Title: Rattus norvegicus Fam81a, Protein FAM81A

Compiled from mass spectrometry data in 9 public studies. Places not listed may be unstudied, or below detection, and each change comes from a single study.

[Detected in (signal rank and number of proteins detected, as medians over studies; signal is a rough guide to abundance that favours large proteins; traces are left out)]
hippocampus [#2100 of 8000 (3 studies, 1900 to 4200)]
visual cortex [#1100 of 1900 (1 study)]
frontal cortex [#2100 of 6700 (1 study)]
medial prefrontal cortex [#2100 of 4500 (1 study)]
brain [#2600 of 5700 (2 studies, 2100 to 3200)]
neocortex [#2300 of 3300 (1 study)]

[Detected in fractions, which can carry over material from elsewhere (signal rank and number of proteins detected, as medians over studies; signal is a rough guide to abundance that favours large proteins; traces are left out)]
frontal cortex, synaptosomes [#1600 of 6700 (1 study)]

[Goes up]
NHE6 knockout vs wild type [hippocampus of 8.5-month-old male rats]: 1.3× (n=7)